**Rattus norvegicus Adcy1 – Adenylate cyclase type 1**

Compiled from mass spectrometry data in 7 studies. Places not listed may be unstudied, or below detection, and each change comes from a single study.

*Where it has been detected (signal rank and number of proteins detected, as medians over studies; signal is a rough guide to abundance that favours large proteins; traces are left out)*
- cerebellum molecular layer  rank 1000 of 5100 (1 study)
- cerebral cortex  rank 2000 of 3900 (1 study)
- hippocampus  rank 3100 of 8000 (3 studies, 2700 to 3700)
- cerebellar white matter  rank 2400 of 4900 (1 study)
- frontal cortex  rank 3100 of 5800 (2 studies, 1800 to 4400)